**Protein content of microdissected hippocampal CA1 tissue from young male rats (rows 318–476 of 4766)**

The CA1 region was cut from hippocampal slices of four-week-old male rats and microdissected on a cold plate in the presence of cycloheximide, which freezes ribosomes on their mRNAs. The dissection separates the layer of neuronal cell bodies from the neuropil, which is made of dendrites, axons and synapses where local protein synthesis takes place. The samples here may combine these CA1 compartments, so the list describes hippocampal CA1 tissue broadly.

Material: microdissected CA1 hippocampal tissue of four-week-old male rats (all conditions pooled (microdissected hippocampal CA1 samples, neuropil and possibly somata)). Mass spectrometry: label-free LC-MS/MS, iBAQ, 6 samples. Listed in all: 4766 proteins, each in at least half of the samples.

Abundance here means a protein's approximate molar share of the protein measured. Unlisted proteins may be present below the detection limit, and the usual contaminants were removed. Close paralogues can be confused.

| rank | symbol | accession | protein | share (%) |
| --- | --- | --- | --- | --- |
| 318 | Hmgb1 | P63159 | High mobility group protein B1 | 0.049 |
| 319 | Pafah1b2 | O35264 | Platelet-activating factor acetylhydrolase IB subunit alpha2 | 0.049 |
| 320 | Dlg4 | P31016 | Disks large homolog 4 | 0.048 |
| 321 | Cap2 | P52481 | Adenylyl cyclase-associated protein 2 | 0.048 |
| 322 | Gls | P13264 | Glutaminase kidney isoform, mitochondrial | 0.048 |
| 323 | Cttn | Q66HL2 | Src substrate cortactin | 0.048 |
| 324 | Phyhip | Q568Z9 | Phytanoyl-CoA hydroxylase-interacting protein | 0.048 |
| 325 | Clta | P08081 | Clathrin light chain A | 0.048 |
| 326 | Ndufb1 | P0DN35 | NADH dehydrogenase [ubiquinone] 1 beta subcomplex subunit 1 | 0.048 |
| 327 | Syngap1 | Q9QUH6 | Ras/Rap GTPase-activating protein SynGAP | 0.048 |
| 328 | Rhob | P62747 | Rho-related GTP-binding protein RhoB | 0.047 |
| 329 | Gdi2 | P50399 | Rab GDP dissociation inhibitor beta | 0.047 |
| 330 | Map2k1 | Q01986 | Dual specificity mitogen-activated protein kinase kinase 1 | 0.047 |
| 331 | Tufm | P85834 | Elongation factor Tu, mitochondrial | 0.047 |
| 332 | Bsg | P26453 | Basigin | 0.047 |
| 333 | Sucla2 | F1LM47 | Succinyl-CoA ligase subunit beta | 0.047 |
| 334 | Pin1 | B0BNL2 | Peptidyl-prolyl cis-trans isomerase | 0.046 |
| 335 | Pgrmc1 | P70580 | Membrane-associated progesterone receptor component 1 | 0.046 |
| 336 | Timm9 | Q9WV97 | Mitochondrial import inner membrane translocase subunit Tim9 | 0.046 |
| 337 | Sh3bgrl3 | B2RZ27 | SH3 domain-binding glutamic acid-rich-like protein 3 | 0.046 |
| 338 | Rplp1 | P19944 | Large ribosomal subunit protein P1 | 0.046 |
| 339 | Nipsnap1 | G3V728 | Nipsnap homolog 1 | 0.046 |
| 340 | Pygb | P53534 | Glycogen phosphorylase, brain form | 0.046 |
| 341 | Gnaq | P82471 | Guanine nucleotide-binding protein G(q) subunit alpha | 0.045 |
| 342 | Ranbp1 | D4A2G9 | RAN binding protein 1 | 0.045 |
| 343 | Ddt | P80254 | D-dopachrome decarboxylase | 0.045 |
| 344 | Rps20 | P60868 | Small ribosomal subunit protein uS10 | 0.044 |
| 345 | Uqcrh | Q5M9I5 | Cytochrome b-c1 complex subunit 6, mitochondrial | 0.044 |
| 346 | Pvalb | P02625 | Parvalbumin alpha | 0.044 |
| 347 | Pcmt1 | P22062 | Protein-L-isoaspartate(D-aspartate) O-methyltransferase | 0.044 |
| 348 | Wasf1 | Q5BJU7 | Actin-binding protein WASF1 | 0.044 |
| 349 | Rab3d | Q63942 | GTP-binding protein Rab-3D | 0.044 |
| 350 | Rpl23a | P62752 | Large ribosomal subunit protein uL23 | 0.044 |
| 351 | Ndufa2 | D3ZS58 | NADH dehydrogenase [ubiquinone] 1 alpha subcomplex subunit 2 | 0.044 |
| 352 | Icam5 | D4A435 | Intercellular adhesion molecule 5 | 0.044 |
| 353 | Alb | P02770 | Albumin | 0.044 |
| 354 | Mapre3 | Q5XIT1 | Microtubule-associated protein RP/EB family member 3 | 0.043 |
| 355 | Cadm3 | Q1WIM3 | Cell adhesion molecule 3 | 0.043 |
| 356 | Phb1 | P67779 | Prohibitin 1 | 0.043 |
| 357 | Sv2a | Q02563 | Synaptic vesicle glycoprotein 2A | 0.043 |
| 358 | Cyc1 | D3ZFQ8 | Cytochrome c-1 | 0.043 |
| 359 | Uba1 | Q5U300 | Ubiquitin-like modifier-activating enzyme 1 | 0.043 |
| 360 | Atp6v1c1 | Q5FVI6 | V-type proton ATPase subunit C 1 | 0.043 |
| 361 | Hnrnpa3 | Q6URK4 | Heterogeneous nuclear ribonucleoprotein A3 | 0.043 |
| 362 | Skp1 | Q6PEC4 | S-phase kinase-associated protein 1 | 0.043 |
| 363 | Pura | P86252 | Transcriptional activator protein Pur-alpha | 0.043 |
| 364 | Hspa4 | O88600 | Heat shock 70 kDa protein 4 | 0.043 |
| 365 | Hspa9 | P48721 | Stress-70 protein, mitochondrial | 0.043 |
| 366 | Atp1a1 | P06685 | Sodium/potassium-transporting ATPase subunit alpha-1 | 0.042 |
| 367 | Dpysl4 | Q62951 | Dihydropyrimidinase-related protein 4 | 0.042 |
| 368 | Ap2a2 | P18484 | AP-2 complex subunit alpha-2 | 0.042 |
| 369 | Arl8b | Q66HA6 | ADP-ribosylation factor-like protein 8B | 0.041 |
| 370 | Mtch2 | B0BN52 | Mitochondrial carrier homolog 2 | 0.041 |
| 371 | Pfkp | P47860 | ATP-dependent 6-phosphofructokinase, platelet type | 0.041 |
| 372 | Rpsa | P38983 | Small ribosomal subunit protein uS2 | 0.041 |
| 373 | Oxct1 | B2GV06 | Succinyl-CoA:3-ketoacid coenzyme A transferase 1, mitochondrial | 0.04 |
| 374 | Hspa12a | D3ZC55 | Heat shock 70 kDa protein 12A | 0.04 |
| 375 | Dclk1 | A0A1W2Q6Q2 | Doublecortin-like kinase 1 | 0.04 |
| 376 | Vapa | Q9Z270 | Vesicle-associated membrane protein-associated protein A | 0.04 |
| 377 | Eif4a2 | Q5RKI1 | Eukaryotic initiation factor 4A-II | 0.04 |
| 378 | Scn2b | P54900 | Sodium channel regulatory subunit beta-2 | 0.04 |
| 379 | Akr1b1 | P07943 | Aldo-keto reductase family 1 member B1 | 0.04 |
| 380 | Rab5c | B0BNK1 | small monomeric GTPase | 0.04 |
| 381 | Grb2 | P62994 | Growth factor receptor-bound protein 2 | 0.04 |
| 382 | Efhd2 | Q4FZY0 | EF-hand domain-containing protein D2 | 0.04 |
| 383 | Ppm1e | Q80Z30 | Protein phosphatase 1E | 0.04 |
| 384 | Gja1 | P08050 | Gap junction alpha-1 protein | 0.04 |
| 385 | Atp6v1d | Q6P503 | V-type proton ATPase subunit D | 0.04 |
| 386 | Dctn2 | Q6AYH5 | Dynactin subunit 2 | 0.04 |
| 387 | Ube2l3 | B2RZA9 |  | 0.039 |
| 388 | Pitpna | P16446 | Phosphatidylinositol transfer protein alpha isoform | 0.039 |
| 389 | Synj1 | Q62910 | Synaptojanin-1 | 0.039 |
| 390 | Homer1 | Q9Z214 | Homer protein homolog 1 | 0.039 |
| 391 | Rpl22 | P47198 | Large ribosomal subunit protein eL22 | 0.039 |
| 392 | Taldo1 | Q9EQS0 | Transaldolase | 0.039 |
| 393 | Eef1g | Q68FR6 | Elongation factor 1-gamma | 0.039 |
| 394 | Baiap2 | Q6GMN2 | BAR/IMD domain-containing adapter protein 2 | 0.039 |
| 395 | Slc12a5 | Q63633 | Solute carrier family 12 member 5 | 0.039 |
| 396 | Sfxn1 | Q63965 | Sideroflexin-1 | 0.039 |
| 397 | Ndufv2 | P19234 | NADH dehydrogenase [ubiquinone] flavoprotein 2, mitochondrial | 0.039 |
| 398 | Rtn4 | Q9JK11 | Reticulon-4 | 0.039 |
| 399 | Glrx | Q9ESH6 | Glutaredoxin-1 | 0.038 |
| 400 | Stip1 | O35814 | Stress-induced-phosphoprotein 1 | 0.038 |
| 401 | Rab7a | P09527 | Ras-related protein Rab-7a | 0.038 |
| 402 | Sfxn3 | Q9JHY2 | Sideroflexin-3 | 0.038 |
| 403 | Ndufa10 | Q561S0 | NADH dehydrogenase [ubiquinone] 1 alpha subcomplex subunit 10, mitochondrial | 0.038 |
| 404 | Psma5 | P34064 | Proteasome subunit alpha type-5 | 0.038 |
| 405 | Ensa | P60841 | Alpha-endosulfine | 0.038 |
| 406 | Rpl4 | P50878 | Large ribosomal subunit protein uL4 | 0.038 |
| 407 | Map1b | P15205 | Microtubule-associated protein 1B | 0.038 |
| 408 | Bin1 | O08839 | Myc box-dependent-interacting protein 1 | 0.038 |
| 409 | Ndufc2 | Q5PQZ9 | NADH dehydrogenase [ubiquinone] 1 subunit C2 | 0.038 |
| 410 | Ahcyl1 | B5DFN2 | S-adenosylhomocysteine hydrolase-like protein 1 | 0.038 |
| 411 | Hnrnph1 | G3V9Q3 | Heterogeneous nuclear ribonucleoprotein H2 | 0.037 |
| 412 | Rpl12 | P23358 | Large ribosomal subunit protein uL11 | 0.037 |
| 413 | Scrn1 | Q6AY84 | Secernin-1 | 0.037 |
| 414 | Vcp | P46462 | Transitional endoplasmic reticulum ATPase | 0.037 |
| 415 | Sirpa | P97710 | Tyrosine-protein phosphatase non-receptor type substrate 1 | 0.037 |
| 416 | Pafah1b1 | P63004 | Platelet-activating factor acetylhydrolase IB subunit alpha | 0.037 |
| 417 | Itpka | P17105 | Inositol-trisphosphate 3-kinase A | 0.036 |
| 418 | Ak1 | P39069 | Adenylate kinase isoenzyme 1 | 0.036 |
| 419 | Ndufs3 | D3ZG43 | NADH dehydrogenase [ubiquinone] iron-sulfur protein 3, mitochondrial | 0.036 |
| 420 | Aak1 | P0C1X8 | AP2-associated protein kinase 1 | 0.036 |
| 421 | Rpl13 | P41123 | Large ribosomal subunit protein eL13 | 0.036 |
| 422 | Abat | P50554 | 4-aminobutyrate aminotransferase, mitochondrial | 0.036 |
| 423 | Rps29 | P62275 | Small ribosomal subunit protein uS14 | 0.036 |
| 424 | Tpm1 | P04692 | Tropomyosin alpha-1 chain | 0.036 |
| 425 | Marcks | P30009 | Myristoylated alanine-rich C-kinase substrate | 0.035 |
| 426 | Npepps | F1M9V7 | Aminopeptidase | 0.035 |
| 427 | Hras | P20171 | GTPase HRas | 0.035 |
| 428 | Ndufa5 | Q63362 | NADH dehydrogenase [ubiquinone] 1 alpha subcomplex subunit 5 | 0.035 |
| 429 | Hsph1 | Q66HA8 | Heat shock protein 105 kDa | 0.035 |
| 430 | Eef2 | P05197 | Elongation factor 2 | 0.035 |
| 431 | Abi1 | Q9QZM5 | Abl interactor 1 | 0.034 |
| 432 | Ina | P23565 | Alpha-internexin | 0.034 |
| 433 | Ppib | P24368 | Peptidyl-prolyl cis-trans isomerase B | 0.034 |
| 434 | Ttyh1 | P0C5X8 | Protein tweety homolog 1 | 0.034 |
| 435 | Lasp1 | Q99MZ8 | LIM and SH3 domain protein 1 | 0.034 |
| 436 | Phb2 | Q5XIH7 | Prohibitin-2 | 0.034 |
| 437 | Cox7a2l | B2RYT5 | Cytochrome c oxidase subunit 7A2-like, mitochondrial | 0.034 |
| 438 | Ndufs7 | Q5RJN0 |  | 0.034 |
| 439 | Hnrnpd | Q9JJ54 | Heterogeneous nuclear ribonucleoprotein D0 | 0.034 |
| 440 | Bcan | P55068 | Brevican core protein | 0.034 |
| 441 | Ndufb8 | B2RYS8 | NADH dehydrogenase [ubiquinone] 1 beta subcomplex subunit 8, mitochondrial | 0.034 |
| 442 | Dusp3 | B5DFF7 | Dual specificity protein phosphatase | 0.034 |
| 443 | Actn1 | Q9Z1P2 | Alpha-actinin-1 | 0.033 |
| 444 | Kcnab2 | P62483 | Voltage-gated potassium channel subunit beta-2 | 0.033 |
| 445 | Rps6 | P62755 | Small ribosomal subunit protein eS6 | 0.033 |
| 446 | Timm13 | P62076 | Mitochondrial import inner membrane translocase subunit Tim13 | 0.033 |
| 447 | Sv2b | Q63564 | Synaptic vesicle glycoprotein 2B | 0.033 |
| 448 | Rpl10a | P62907 | Large ribosomal subunit protein uL1 | 0.033 |
| 449 | Rps9 | P29314 | Small ribosomal subunit protein uS4 | 0.033 |
| 450 | Brk1 | D3ZUP5 | Protein BRICK1 | 0.033 |
| 451 | Pcbp2 | Q6AYU2 | Poly(rC) binding protein 2 | 0.033 |
| 452 | Necap1 | P69682 | Adaptin ear-binding coat-associated protein 1 | 0.033 |
| 453 | Rtn3 | Q6RJR6 | Reticulon-3 | 0.033 |
| 454 | Rtn1 | Q64548 | Reticulon-1 | 0.033 |
| 455 | Vamp1 | Q63666 | Vesicle-associated membrane protein 1 | 0.033 |
| 456 | Ndufa7 | A9UMV9 | NADH dehydrogenase [ubiquinone] 1 alpha subcomplex subunit 7 | 0.032 |
| 457 | Cct3 | Q6P502 | T-complex protein 1 subunit gamma | 0.032 |
| 458 | Ndufs2 | Q641Y2 | NADH dehydrogenase [ubiquinone] iron-sulfur protein 2, mitochondrial | 0.032 |
| 459 | Asrgl1 | Q8VI04 | Isoaspartyl peptidase/L-asparaginase | 0.032 |
| 460 | Lin7a | Q9Z250 | Protein lin-7 homolog A | 0.032 |
| 461 | Impa1 | P97697 | Inositol monophosphatase 1 | 0.032 |
| 462 | Pnp | P85973 | Purine nucleoside phosphorylase | 0.032 |
| 463 | Actr1b | B2RYJ7 | Beta-centractin | 0.032 |
| 464 | Ogdh | Q5XI78 | 2-oxoglutarate dehydrogenase complex component E1 | 0.032 |
| 465 | Rap1gds1 | A0A0G2K1D2 | Rap1 GTPase-GDP dissociation stimulator 1 | 0.032 |
| 466 | Hbb-b1 | Q6PDU6 | Beta-glo | 0.032 |
| 467 | Rpl7 | P05426 | Large ribosomal subunit protein uL30 | 0.032 |
| 468 | Gnai1 | P10824 | Guanine nucleotide-binding protein G(i) subunit alpha-1 | 0.031 |
| 469 | Akr1a1 | P51635 | Aldo-keto reductase family 1 member A1 | 0.031 |
| 470 | Dpp6 | P46101 | A-type potassium channel modulatory protein DPP6 | 0.031 |
| 471 | Tomm70 | Q75Q39 | Mitochondrial import receptor subunit TOM70 | 0.031 |
| 472 | Ndufs4 | Q5XIF3 | NADH dehydrogenase [ubiquinone] iron-sulfur protein 4, mitochondrial | 0.031 |
| 473 | Rpl35 | P17078 | Large ribosomal subunit protein uL29 | 0.031 |
| 474 | Eef1a2 | P62632 | Elongation factor 1-alpha 2 | 0.031 |
| 475 | Cct6a | Q3MHS9 | T-complex protein 1 subunit zeta | 0.031 |
| 476 | C1qbp | O35796 | Complement component 1 Q subcomponent-binding protein, mitochondrial | 0.031 |